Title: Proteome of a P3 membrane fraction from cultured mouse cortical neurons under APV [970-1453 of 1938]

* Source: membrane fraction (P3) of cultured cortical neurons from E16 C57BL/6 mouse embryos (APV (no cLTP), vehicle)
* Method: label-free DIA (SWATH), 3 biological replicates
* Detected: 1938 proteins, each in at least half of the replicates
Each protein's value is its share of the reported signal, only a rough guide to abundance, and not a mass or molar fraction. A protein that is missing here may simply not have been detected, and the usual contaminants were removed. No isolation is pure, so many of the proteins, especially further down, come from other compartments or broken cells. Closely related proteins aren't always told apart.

Gene	Accession	Share (ppm)	Detected in	Known location
Myo6	Q64331	130	3/3	Golgi and nucleus
Srp14	P16254	130	3/3	cytoplasm
Phb2	O35129	130	3/3	mitochondrion and cytoplasm
Akap12	Q9WTQ5	130	3/3	cytoplasm and cytoskeleton
Vps45	P97390	130	3/3	Golgi and endosome membrane
Glg1	Q61543	130	3/3	cell membrane and Golgi
Far1	Q922J9	130	2/3	peroxisome
Apoe	P08226	130	3/3	secreted and extracellular space
Strap	Q9Z1Z2	130	3/3	cytoplasm and nucleus
Por	P37040	130	3/3	endoplasmic reticulum
Nampt	Q99KQ4	130	3/3	nucleus and cytoplasm
Atxn10	P28658	130	3/3	cytoplasm and perinuclear region
Cdc23	Q8BGZ4	130	3/3	
Adgrl1	Q80TR1	130	3/3	cell membrane and cell projection
Smpd1	Q04519	130	3/3	lysosome and lipid droplet
Atp6v1d	P57746	130	3/3	membrane and cytoplasmic vesicle
Fkbp4	P30416	130	3/3	cytoplasm and cytosol
Hmox1	P14901	130	3/3	endoplasmic reticulum
Ankh	Q9JHZ2	130	3/3	cell membrane
Rpl36	P47964	130	3/3	cytoplasm and cytosol
U2af2	P26369	120	3/3	nucleus
Capzb	P47757	120	3/3	cytoplasm and cytoskeleton
Ddx56	Q9D0R4	120	3/3	nucleus and nucleolus
Eef1a2	P62631	120	3/3	endoplasmic reticulum
Mapk8ip3	Q9ESN9	120	3/3	cytoplasm and Golgi
Ubqln1	Q8R317	120	3/3	nucleus and cytoplasm
Capn2	O08529	120	3/3	cytoplasm and cell membrane
Lamtor3	O88653	120	3/3	late endosome membrane
Ptges3	Q9R0Q7	120	3/3	cytoplasm
Cpne1	Q8C166	120	3/3	nucleus and cytoplasm
Ttyh3	Q6P5F7	120	3/3	cell membrane
Prps1	Q9D7G0	120	3/3	
Cyrib	Q921M7	120	3/3	membrane and mitochondrion
Cask	O70589	120	3/3	nucleus and cytoplasm
Abcf1	Q6P542	120	3/3	cytoplasm and nucleus
Hepacam	Q640R3	120	3/3	cytoplasm and cell membrane
Mpc2	Q9D023	120	3/3	mitochondrion
Cnot1	Q6ZQ08	120	3/3	cytoplasm and p-body
Pdcd10	Q8VE70	120	3/3	cytoplasm and Golgi
H2az1/H2az2	P0C0S6	120	3/3	nucleus and chromosome
Ctnnd1	P30999	120	3/3	cell junction and adherens junction
Slc2a1	P17809	120	3/3	cell membrane and photoreceptor inner segment
Vkorc1l1	Q6TEK5	120	3/3	endoplasmic reticulum
Fryl	F8VQ05	120	3/3	
Psme3	P61290	120	3/3	nucleus and cytoplasm
Coro1b	Q9WUM3	120	3/3	cytoplasm and cytoskeleton
Tjp2	Q9Z0U1	120	3/3	cell junction and adherens junction
Osbpl1a	Q91XL9	120	3/3	late endosome
Sf3b2	Q3UJB0	120	3/3	nucleus
Dnajc13	D4AFX7	120	3/3	
Gsto1	O09131	120	3/3	cytoplasm and cytosol
Hsd17b10	O08756	120	3/3	mitochondrion
Tmed10	Q9D1D4	120	3/3	endoplasmic reticulum and Golgi
Prkca/Prkcb	P20444	120	3/3	cytoplasm and cell membrane
Pdcd6ip	Q9WU78	120	3/3	cytoplasm and cytosol
Ppp5c	Q60676	120	3/3	nucleus and cytoplasm
Ube3a	O08759	120	3/3	cytoplasm and nucleus
Atp9a	O70228	120	3/3	early endosome membrane and recycling endosome membrane
Ncan	P55066	120	3/3	secreted
Cpe	Q00493	120	3/3	cytoplasmic vesicle and secretory vesicle
Uqcr10	Q8R1I1	120	3/3	mitochondrion
Tmed7	D3YZZ5	120	3/3	
Adam22	Q9R1V6	120	3/3	cell membrane and cell projection
Ola1	Q9CZ30	120	3/3	cytoplasm and nucleus
Etfa	Q99LC5	120	3/3	mitochondrion
Cyth3/Cyth2/Cyth1	O08967	120	3/3	cytoplasm and cytosol
Ilf3	Q9Z1X4	120	3/3	nucleus and nucleolus
Golt1b	Q9CR60	110	3/3	Golgi
Wdr47	Q8CGF6	110	3/3	cytoplasm and cytoskeleton
Adcy4	Q91WF3	110	2/3	cell membrane and cytoplasm
Gad1	P48318	110	3/3	
Ube2k	P61087	110	3/3	cytoplasm
Endod1	Q8C522	110	3/3	secreted
Pi4k2a	Q2TBE6	110	3/3	Golgi and membrane raft
Ykt6	Q9CQW1	110	3/3	cytoplasm and cytosol
Agap3	Q8VHH5	110	3/3	cytoplasm
Capn5	O08688	110	3/3	
Rab4b	Q91ZR1	110	3/3	cell membrane and early endosome membrane
Relch	Q148V7	110	3/3	recycling endosome and Golgi
Nsdhl	Q9R1J0	110	3/3	endoplasmic reticulum and lipid droplet
Arf6	P62331	110	3/3	cytoplasm and cytosol
Cadm1	Q8R5M8	110	3/3	cell membrane and synaptic cell membrane
Psip1	Q99JF8	110	3/3	nucleus
Scfd1	Q8BRF7	110	3/3	cytoplasm and endoplasmic reticulum
Cox6b1	P56391	110	3/3	mitochondrion
Trappc11	B2RXC1	110	3/3	Golgi
Gnai1	B2RSH2	110	3/3	nucleus and cytoplasm
Akr1b1	P45376	110	3/3	cytoplasm
Lsm2	O35900	110	3/3	nucleus
Cul2	Q9D4H8	110	3/3	nucleus
Myef2	Q8C854	110	3/3	nucleus
Fkbp3	Q62446	110	3/3	nucleus
Gnaz	O70443	110	3/3	membrane
Rbbp9	O88851	110	3/3	
Tpt1	P63028	110	3/3	cytoplasm
Tmx1	Q8VBT0	110	2/3	endoplasmic reticulum and mitochondrion
Impdh2	P24547	110	3/3	cytoplasm and nucleus
Elavl2	Q60899	110	3/3	
Acaca	Q5SWU9	110	3/3	cytoplasm and cytosol
Exoc2	Q9D4H1	110	3/3	midbody and midbody ring
St13	Q99L47	110	3/3	cytoplasm
Ranbp9	P69566	110	3/3	cytoplasm and cell membrane
Slc16a1	P53986	110	3/3	cell membrane and basolateral cell membrane
Snx4	Q91YJ2	110	3/3	early endosome and early endosome membrane
Lrpap1	P55302	110	3/3	rough endoplasmic reticulum lumen and endoplasmic reticulum
Gspt1	Q8R050	110	3/3	
Srr	Q9QZX7	110	3/3	
Ufd1	P70362	110	3/3	nucleus and cytoplasm
Sdhb	Q9CQA3	110	3/3	mitochondrion
Tm9sf3	Q9ET30	110	3/3	membrane
Lta4h	P24527	110	3/3	cytoplasm
Gng4	P50153	110	3/3	cell membrane
Washc5	Q8C2E7	110	3/3	cytoplasm and cytosol
Gclm	O09172	110	3/3	
Rrbp1	Q99PL5	110	3/3	endoplasmic reticulum
Ahsa1	Q8BK64	110	3/3	cytoplasm and cytosol
Slc25a11	Q9CR62	110	3/3	mitochondrion
Gdap1l1	Q8VE33	110	3/3	
Srp72	F8VQC1	110	3/3	
Sorbs1	Q62417	110	3/3	cell junction and adherens junction
Ddx5	Q61656	110	3/3	nucleus and nucleolus
Ostc	Q78XF5	110	3/3	endoplasmic reticulum and membrane
Cab39	Q06138	110	2/3	cytoplasm
Gng2	P63213	110	3/3	cell membrane
Mgll	O35678	110	3/3	cytoplasm and cytosol
Glmp	Q9JHJ3	110	3/3	lysosome
Dhx9	O70133	110	3/3	nucleus and nucleoplasm
Rpl37a	P61514	110	3/3	cytoplasm
Vps25	Q9CQ80	110	3/3	cytoplasm and endosome membrane
Eif3j1/Eif3j2	Q3UGC7	110	3/3	cytoplasm
Prpf19	Q99KP6	110	3/3	nucleus and nucleoplasm
Eml2	Q7TNG5	110	3/3	cytoplasm and cytoskeleton
Atxn2l	Q7TQH0	110	3/3	membrane and cytoplasm
Ndrg4	Q8BTG7	110	3/3	cytoplasm and cytosol
Dpp10	Q6NXK7	110	3/3	cell membrane
Pxmp4	Q9JJW0	110	3/3	peroxisome
Rabl6	Q5U3K5	100	3/3	nucleus and cytoplasm
Ankrd68	Q9D4J9	100	2/3	
Commd3	Q63829	100	3/3	cytoplasm and nucleus
Pc	Q05920	100	3/3	mitochondrion
Get1	Q8K0D7	100	2/3	endoplasmic reticulum
Vps51	Q3UVL4	100	3/3	Golgi and recycling endosome
Lancl2	Q9JJK2	100	3/3	nucleus and cytoplasm
Sbds	P70122	100	3/3	cytoplasm and nucleus
Lamtor1	Q9CQ22	100	3/3	lysosome and late endosome membrane
Dnm2	P39054	100	3/3	cytoplasm and cytoskeleton
Gsr	P47791	100	3/3	mitochondrion and cytoplasm
Vps4a	Q8VEJ9	100	3/3	late endosome membrane and midbody
Ywhag	P61982	100	3/3	cytoplasm and cytosol
Tmem132a	Q922P8	100	3/3	Golgi and endoplasmic reticulum
Gad2	P48320	100	3/3	cytoplasm and cytosol
Washc1	Q8VDD8	100	3/3	early endosome membrane and recycling endosome membrane
Tsg101	Q61187	100	3/3	cytoplasm and early endosome membrane
Fam98a	Q3TJZ6	100	2/3	
Nucb1	Q02819	100	3/3	Golgi and cytoplasm
C2cd2l	Q80X80	100	3/3	endoplasmic reticulum and cell membrane
Slc2a3	P32037	100	3/3	cell membrane and perikaryon
Idh3b	Q91VA7	100	3/3	
Tmem30a	Q8VEK0	100	3/3	membrane and cell membrane
Oat	P29758	100	3/3	mitochondrion
Vps50	Q8CI71	100	3/3	recycling endosome and membrane
Slc8a1	P70414	100	3/3	cell membrane
Phka1	P18826	100	3/3	cell membrane
Rras/Rras2	P10833	100	3/3	cell membrane
Txn	P10639	100	2/3	nucleus and cytoplasm
Fabp3	P11404	100	3/3	cytoplasm
Mtmr11	Q3V1L6	100	3/3	
Gmps	Q3THK7	100	3/3	cytoplasm and cytosol
Grin1	P35438	100	3/3	cell membrane and postsynaptic cell membrane
Smap1	Q91VZ6	100	3/3	cell membrane
Lsm3	P62311	100	3/3	nucleus
Cul4b	A2A432	100	3/3	cytoplasm and nucleus
Ndufs1	Q91VD9	100	3/3	mitochondrion
Srpk2	O54781	100	3/3	cytoplasm and nucleus
Dync1i2	O88487	100	3/3	cytoplasm and cytoskeleton
Pip4p2	Q9CZX7	100	3/3	late endosome membrane and lysosome
Pef1	Q8BFY6	99	3/3	cytoplasm and endoplasmic reticulum
Sgip1	Q8VD37	99	3/3	membrane and clathrin-coated pit
Ccdc22	Q9JIG7	98	3/3	endosome and cytoplasm
Gtpbp1	O08582	98	3/3	cytoplasm
Ptprz1	B9EKR1	98	3/3	cell membrane and secreted
Whrn	Q80VW5	97	2/3	cytoplasm and cell projection
Abhd6	Q8R2Y0	97	3/3	late endosome membrane and lysosome
Strn	O55106	97	3/3	cytoplasm and membrane
Eif4g3	Q80XI3	97	3/3	
Nrcam	Q810U4	97	3/3	cell membrane and cell projection
Thop1	Q8C1A5	97	3/3	cytoplasm
Snrpa1	P57784	97	3/3	nucleus
Rptor	Q8K4Q0	97	3/3	cytoplasm and lysosome
Rpl22l1	Q9D7S7	97	2/3	
Ptn	P63089	96	3/3	secreted
Psmd5	Q8BJY1	96	3/3	
Cttnbp2	B9EJA2	96	3/3	cytoplasm and cell cortex
Mon2	Q80TL7	96	3/3	early endosome membrane
Cacybp	Q9CXW3	96	3/3	nucleus and cytoplasm
Cacna2d1	O08532	95	3/3	membrane and cell membrane
Atat1	Q8K341	95	3/3	cytoplasm and membrane
Anp32e	P97822	94	3/3	cytoplasm and nucleus
Abi2	P62484	94	3/3	cell projection and lamellipodium
Naa15	Q80UM3	94	3/3	cytoplasm and nucleus
Usp7	Q6A4J8	94	3/3	nucleus and cytoplasm
Nmt1	O70310	94	3/3	cytoplasm and cytosol
Astn1	Q61137	93	3/3	cell membrane and perikaryon
Fgf12/Fgf14	P61329	93	3/3	nucleus
Rragb/Rraga	Q6NTA4	93	3/3	cytoplasm and lysosome
Eif2b3	B1AUN2	93	3/3	
Rpl29	P47915	93	3/3	cytoplasm
Alcam	Q61490	92	3/3	cell membrane and cell projection
Cops6	O88545	92	3/3	cytoplasm and nucleus
Osbpl11/Osbpl10	Q8CI95	92	3/3	late endosome membrane and Golgi
Lingo1	Q9D1T0	92	3/3	cell membrane
Ptpn9	O35239	92	3/3	cytoplasm
Samd4b	Q80XS6	92	3/3	cytoplasm and nucleus
Atp6v1f	Q9D1K2	92	3/3	cytoplasmic vesicle and secretory vesicle
Rabgap1	A2AWA9	92	3/3	cytoplasm and cytosol
Lonp1	Q8CGK3	92	3/3	mitochondrion
Pdcd4	Q61823	92	3/3	nucleus and cytoplasm
Hnrnph1	O35737	91	3/3	nucleus and nucleoplasm
Aplp2	Q06335	91	3/3	cell membrane and nucleus
Gba1	P17439	91	3/3	lysosome
Eif2b2	Q99LD9	91	3/3	cytoplasm and cytosol
Actn4	P57780	91	3/3	nucleus and cytoplasm
RtcA	Q9D7H3	90	3/3	nucleus and nucleoplasm
Prex1	Q69ZK0	90	3/3	cytoplasm and cytosol
Srsf7	Q8BL97	90	3/3	nucleus and cytoplasm
Fmr1	P35922	90	3/3	cytoplasm and cytoplasmic ribonucleoprotein granule
Elmo2	Q8BHL5	90	3/3	cytoplasm and cytosol
Armc8	Q9DBR3	90	3/3	nucleus and cytoplasm
Nrxn1	Q9CS84	90	3/3	presynaptic cell membrane
Dctn3	Q9Z0Y1	90	3/3	cytoplasm and cytoskeleton
Fmnl2	A2APV2	90	3/3	
Hint1	P70349	89	3/3	cytoplasm and nucleus
Rap1gds1	E9Q912	89	3/3	cytoplasm and cytosol
Lyn/Fyn	P25911	89	2/3	cell membrane and nucleus
Cox4i1	P19783	89	2/3	mitochondrion
Sec23b	Q9D662	89	3/3	cytoplasmic vesicle and copii-coated vesicle membrane
Hip1	Q8VD75	89	3/3	cytoplasm and nucleus
Mapk10/Mapk9	Q61831	89	3/3	cytoplasm and membrane
Clasp2	Q8BRT1	89	3/3	cytoplasm and cytoskeleton
Pcca	Q91ZA3	89	3/3	mitochondrion
Pfkl	P12382	89	3/3	cytoplasm
Spcs2	Q9CYN2	89	3/3	endoplasmic reticulum
Strn4	P58404	89	3/3	cytoplasm and membrane
Akr1a1	Q9JII6	88	3/3	cytoplasm and cytosol
Ap3m2	Q8R2R9	88	3/3	Golgi and cytoplasmic vesicle membrane
Hnrnpul1	Q8VDM6	88	3/3	nucleus
Gria1	P23818	88	3/3	cell membrane and endoplasmic reticulum
Vbp1	P61759	88	3/3	cytoplasm and nucleus
Snx27	Q3UHD6	88	3/3	early endosome membrane and cytoplasm
Grk2	Q99MK8	88	3/3	cytoplasm and cell membrane
Arfgef3	Q3UGY8	88	3/3	cytoplasmic vesicle and secretory vesicle
Elob	P62869	88	3/3	nucleus
Osbp	Q3B7Z2	88	3/3	cytoplasm and cytosol
Cyp51a1	Q8K0C4	87	3/3	endoplasmic reticulum and microsome membrane
Kif1a	P33173	87	3/3	cytoplasm and cytoskeleton
Eps15	P42567	87	3/3	cytoplasm and cell membrane
Vps26c	O35075	87	3/3	endosome
Itm2c	Q91VK4	87	3/3	lysosome and cell membrane
Rock2	P70336	87	3/3	cytoplasm and cell membrane
Wbp2	P97765	87	2/3	cytoplasm and nucleus
Npepl1	Q6NSR8	86	3/3	
Tln2	Q71LX4	86	3/3	cytoplasm and cell junction
Atox1	O08997	86	3/3	
Ahcyl2	Q68FL4	86	3/3	cytoplasm and microsome
Habp4	Q9JKS5	86	3/3	nucleus and cytoplasm
Naxe	Q8K4Z3	86	2/3	mitochondrion and secreted
Slc25a12	Q8BH59	85	3/3	mitochondrion
Cox5a	P12787	85	2/3	mitochondrion
Rragc	Q99K70	85	3/3	cytoplasm and nucleus
Asns	Q61024	85	3/3	
Stk24	Q99KH8	85	3/3	cytoplasm and nucleus
Csnk2a2	O54833	85	3/3	nucleus and cytoplasm
Snx18	Q91ZR2	84	3/3	endomembrane system and endosome membrane
Sec24b	Q80ZX0	84	3/3	
Pak2	Q8CIN4	84	3/3	cytoplasm and nucleus
Lnpk	Q7TQ95	84	3/3	endoplasmic reticulum
Slc7a1	Q09143	84	3/3	cell membrane
Naglu	O88325	84	3/3	
Anp32a	O35381	84	3/3	nucleus and cytoplasm
Man2b2	O54782	84	3/3	secreted
Crb2	Q80YA8	84	3/3	apical cell membrane
Sart3	Q9JLI8	83	3/3	nucleus and nucleoplasm
Txnrd1	Q9JMH6	83	3/3	cytoplasm
Rasal1	Q9Z268	82	3/3	
Aco1	P28271	82	3/3	cytoplasm and cytosol
Csnk1a1	Q8BK63	82	3/3	cytoplasm and cytoskeleton
Ryr2	E9Q401	81	3/3	sarcoplasmic reticulum membrane
Eif5b	Q05D44	81	3/3	cytoplasm
Coro1a	O89053	81	3/3	cytoplasm and cytoskeleton
Brox	Q8K2Q7	81	3/3	nucleus
Ogdhl	B2RXT3	81	3/3	
Atp5me	Q06185	81	2/3	mitochondrion
Tpd52	Q62393	81	3/3	
Sphk2	Q9JIA7	81	3/3	lysosome and cytoplasm
Alyref	O08583	81	3/3	nucleus and cytoplasm
Nde1/Ndel1	Q9CZA6	81	3/3	cytoplasm and cytoskeleton
Pebp1	P70296	81	3/3	cytoplasm
Kalrn	A2CG49	80	2/3	cytoplasm and cytoskeleton
Anapc1	P53995	80	3/3	
Gabarapl2	P60521	80	2/3	cytoplasmic vesicle and autophagosome
Dgke	Q9R1C6	80	3/3	membrane and cytoplasm
Pcdhgc3	Q91XX1	80	3/3	
Cyp46a1	Q9WVK8	80	3/3	endoplasmic reticulum and microsome membrane
Acox1	Q9R0H0	80	3/3	peroxisome
Elavl3	Q60900	80	3/3	
Rundc3a	O08576	80	3/3	
Gpx1	P11352	80	3/3	cytoplasm and mitochondrion
Itm2b	O89051	80	3/3	Golgi and cell membrane
Gapvd1	Q6PAR5	80	3/3	membrane and endosome
Prkar1a	Q9DBC7	79	2/3	cell membrane
Acads	Q07417	79	2/3	mitochondrion
Dbt	P53395	79	3/3	mitochondrion
Scg2	Q03517	78	3/3	secreted
Ppid	Q9CR16	78	3/3	cytoplasm and nucleus
Retreg2	Q6NS82	78	3/3	endoplasmic reticulum
Ankfy1	Q810B6	78	3/3	cytoplasm and endosome membrane
Cds2	Q99L43	78	3/3	endoplasmic reticulum
Tmed2	Q9R0Q3	78	2/3	cytoplasmic vesicle membrane and cytoplasmic vesicle
Ddx19a	Q61655	78	3/3	cytoplasm and nucleus
Glod4	Q9CPV4	78	3/3	mitochondrion
Hspa9	P38647	78	3/3	mitochondrion and nucleus
Necap1	Q9CR95	78	3/3	cytoplasmic vesicle and clathrin-coated vesicle membrane
Ugdh	O70475	78	3/3	
Ywhab	Q9CQV8	78	3/3	cytoplasm and melanosome
Lrrc8a	Q80WG5	78	3/3	cell membrane and lysosome
Lrrc4b	P0C192	77	3/3	membrane and presynaptic cell membrane
Ptpa	P58389	77	3/3	cytoplasm and nucleus
Slc25a22	Q9D6M3	77	2/3	mitochondrion
Hcn1	O88704	77	2/3	cell membrane
Dcakd	Q8BHC4	77	2/3	
Aprt	P08030	76	3/3	cytoplasm
Gpc6	Q9R087	76	3/3	cell membrane and secreted
Tnpo2	Q99LG2	76	3/3	cytoplasm and nucleus
Fuom	Q8R2K1	75	3/3	
Ttll12	Q3UDE2	75	3/3	cytoplasm and midbody
Slc27a1	Q60714	75	2/3	cell membrane and mitochondrion
Rab5a	Q9CQD1	75	3/3	cell membrane and early endosome membrane
Vcl	Q64727	75	3/3	cell membrane and cell junction
Arl6ip5	Q8R5J9	75	3/3	endoplasmic reticulum and cell membrane
Scn2b	Q56A07	75	3/3	cell membrane and cell projection
Sec11c	Q9D8V7	75	3/3	endoplasmic reticulum
Nes	Q6P5H2	75	3/3	
Aldh1a7/Aldh1a1	O35945	75	3/3	cytoplasm
Sod2	P09671	75	3/3	mitochondrion
Uqcrc1	Q9CZ13	75	3/3	mitochondrion
Plbd2	Q3TCN2	75	3/3	lysosome
Sf3b3	Q921M3	75	3/3	nucleus
Ruvbl2	Q9WTM5	74	3/3	nucleus and nucleoplasm
Pelp1	Q9DBD5	74	3/3	nucleus and nucleolus
Arl8b	Q9CQW2	74	3/3	late endosome membrane and lysosome
Apeh	Q8R146	74	3/3	cytoplasm
Plppr1	Q8BFZ2	74	3/3	cell membrane and cell projection
Nptx1	Q62443	74	3/3	secreted and cytoplasmic vesicle
Trappc10	Q3TLI0	74	3/3	Golgi
Mcts1	Q9DB27	74	3/3	cytoplasm
Trappc3	O55013	73	3/3	Golgi and endoplasmic reticulum
Erp44	Q9D1Q6	73	3/3	endoplasmic reticulum
Arl3	Q9WUL7	73	2/3	Golgi and cytoplasm
Aacs	Q9D2R0	73	2/3	cytoplasm and cytosol
Cpsf6	Q6NVF9	72	3/3	nucleus and nucleoplasm
Cp	Q61147	72	3/3	secreted
Prrc2c	Q3TLH4	72	3/3	cytoplasm and stress granule
Ednrb	P48302	72	2/3	cell membrane
App	P12023	72	3/3	cell membrane and membrane
Smad2/Smad3/Smad9	Q62432	72	3/3	cytoplasm and nucleus
Irgq	Q8VIM9	71	3/3	lysosome and cytoplasmic vesicle
Pipox	Q9D826	71	3/3	peroxisome
Mtpn	P62774	71	3/3	cytoplasm and nucleus
Bzw2	Q91VK1	71	3/3	cytoplasm
Stx1b	P61264	71	3/3	membrane
Creg1	O88668	71	3/3	secreted
Dynlrb1	P62627	71	3/3	cytoplasm and cytoskeleton
Tnfaip3	Q60769	71	2/3	cytoplasm and nucleus
Podxl2	Q8CAE9	70	3/3	membrane
Sv2b	Q8BG39	70	3/3	cytoplasmic vesicle and secretory vesicle
Htra1	Q9R118	70	3/3	cell membrane and secreted
Numbl	O08919	70	3/3	cytoplasm
Pi4ka	E9Q3L2	70	3/3	cytoplasm and cell membrane
Epn1	Q80VP1	70	2/3	cytoplasm and cell membrane
Tbcd	Q8BYA0	70	3/3	cell junction and tight junction
Mau2	Q9D2X5	70	3/3	nucleus and nucleoplasm
Ilk	O55222	70	3/3	cell junction and focal adhesion
Tmx3	Q8BXZ1	70	2/3	endoplasmic reticulum
Drg2	Q9QXB9	70	3/3	nucleus and cytoplasm
Prkcg	P63318	69	3/3	cytoplasm and perinuclear region
Gclc	P97494	69	2/3	
Atg7	Q9D906	69	3/3	cytoplasm and preautophagosomal structure
Vps35l	Q8BWQ6	69	3/3	membrane and endosome
Snap47	Q8R570	69	3/3	endomembrane system and cytoplasm
Atcay	Q8BHE3	69	3/3	cell projection and axon
Grn	P28798	69	3/3	secreted and lysosome
Arhgef2	Q60875	69	3/3	cytoplasm and cytoskeleton
Grhpr	Q91Z53	69	3/3	
Gpx4	O70325	69	3/3	mitochondrion and cytoplasm
Nomo1	Q6GQT9	69	3/3	endoplasmic reticulum
Ccny	Q8BGU5	69	3/3	cell membrane
Acsl3	Q9CZW4	69	3/3	mitochondrion and peroxisome
Gmppa	Q922H4	69	3/3	cytoplasm
Phb1	P67778	68	3/3	mitochondrion and nucleus
Coasy	Q9DBL7	68	3/3	cytoplasm and mitochondrion
Anp32b	Q9EST5	68	2/3	nucleus
Atp5pb	Q9CQQ7	68	3/3	mitochondrion
Impdh1	P50096	68	3/3	cytoplasm and nucleus
Rer1	Q9CQU3	68	3/3	Golgi
Ube4a	E9Q735	68	2/3	cytoplasm
Uggt1	Q6P5E4	67	3/3	endoplasmic reticulum
Nudt21	Q9CQF3	67	3/3	nucleus and cytoplasm
Elmod1	Q3V1U8	67	3/3	
Abcf2	Q99LE6	67	3/3	
Pbrm1	Q8BSQ9	67	2/3	nucleus
Kcna1/Kcna3/Kcna2	P16388	67	3/3	cell membrane and cell projection
Kidins220	E9Q9B7	67	3/3	
Rps14	P62264	67	3/3	cytoplasm and nucleus
Cnrip1	Q5M8N0	67	3/3	
Cryzl1	Q921W4	67	3/3	early endosome
Ewsr1	Q61545	67	3/3	nucleus and cytoplasm
Pgm2l1	Q8CAA7	66	3/3	cytoplasm and cytosol
Fam234b	Q8BYI8	66	3/3	membrane and Golgi
Myl6b	Q8CI43	66	3/3	
Fsd1	Q7TPM6	66	3/3	cytoplasm and cytoskeleton
Mtdh	Q80WJ7	66	3/3	endoplasmic reticulum and nucleus
Clu	Q06890	66	3/3	secreted and nucleus
Sgta	Q8BJU0	66	3/3	cytoplasm and nucleus
Spon1	Q8VCC9	66	3/3	secreted and extracellular space
Uqcrc2	Q9DB77	66	3/3	mitochondrion
Snap29	Q9ERB0	66	3/3	cytoplasm and Golgi
Ctbp1	O88712	66	3/3	cytoplasm and nucleus
Atp2b3	Q0VF55	66	3/3	
Cdc42bpa	Q3UU96	65	3/3	cytoplasm and cell projection
Preb	Q9WUQ2	65	3/3	endoplasmic reticulum and nucleus
Pycr3	Q9DCC4	65	3/3	cytoplasm
Hip1r	Q9JKY5	65	2/3	cytoplasm and perinuclear region
Prpsap1	Q9D0M1	65	3/3	
Parp1	P11103	65	3/3	chromosome and nucleus
Lamtor4	Q8CF66	65	2/3	lysosome
Septin4	P28661	65	2/3	cytoplasm and cell projection
Paip1	Q8VE62	65	3/3	cytoplasm
Ctps1	P70698	65	3/3	cytoplasm and cytosol
Add3	Q9QYB5	65	3/3	cytoplasm and cytoskeleton
Sdf2	Q9DCT5	65	3/3	secreted
Csnk1d	Q9DC28	65	3/3	cytoplasm and nucleus
Mapre3	Q6PER3	65	3/3	cytoplasm and cytoskeleton
Uso1	Q9Z1Z0	65	3/3	cytoplasm and cytosol
Aldh1a1	P24549	64	3/3	cytoplasm and cytosol
Ap1s1	P61967	64	2/3	Golgi and cytoplasmic vesicle membrane
Snx1	Q9WV80	64	3/3	endosome membrane and Golgi
Tspan9	Q8BJU2	64	3/3	membrane
Wdr13	Q91V09	64	3/3	nucleus
Ppp2r5a	Q6PD03	64	3/3	cytoplasm and nucleus
Wwp1/Itch	Q8BZZ3	64	3/3	cytoplasm and cell membrane
Mest	Q07646	64	2/3	endoplasmic reticulum
Lima1	Q9ERG0	64	3/3	cytoplasm and cell junction
Pnp	P23492	64	3/3	cytoplasm
Vat1l	Q80TB8	64	3/3	
Cmas	Q99KK2	63	2/3	nucleus
Gucy1b1	O54865	63	3/3	cytoplasm
Mcm2	P97310	63	3/3	nucleus and chromosome
Sucla2	Q9Z2I9	63	3/3	mitochondrion
Anapc5	Q8BTZ4	63	3/3	nucleus and cytoplasm
Ppfia3	P60469	63	2/3	cytoplasm and cytoplasmic vesicle
Pon2	Q62086	63	3/3	membrane
Trappc13	Q3TIR1	63	3/3	
Gatd3	Q9D172	63	3/3	mitochondrion
Tprg1l	Q9DBS2	63	3/3	cytoplasmic vesicle and secretory vesicle
Tagln3	Q9R1Q8	62	3/3	
Btf3l4	Q9CQH7	62	3/3	
Hmox2	O70252	62	3/3	microsome membrane and endoplasmic reticulum
Acsl1	P41216	62	3/3	mitochondrion and peroxisome
Ago2	Q8CJG0	62	3/3	cytoplasm and p-body
Cog1	Q9Z160	62	3/3	Golgi
Cul4a	Q3TCH7	62	3/3	
Naa25	Q8BWZ3	62	3/3	cytoplasm
Eml1	Q05BC3	62	3/3	cytoplasm and perinuclear region
Slc44a2	Q8BY89	62	3/3	cell membrane and mitochondrion
Arl8a	Q8VEH3	62	3/3	late endosome membrane and lysosome
Ptk2	P34152	62	3/3	cell junction and focal adhesion
Lrpprc	Q6PB66	61	3/3	mitochondrion and nucleus
Stx8	O88983	61	3/3	membrane
Kcna6	Q61923	61	2/3	cell membrane
Phf24	Q80TL4	61	3/3	
Pik3r1	P26450	61	3/3	
Cdk14/Cdk16	O35495	61	2/3	cell membrane and cytoplasm
Ptbp2	Q91Z31	61	3/3	nucleus
Glrx	Q9QUH0	61	3/3	cytoplasm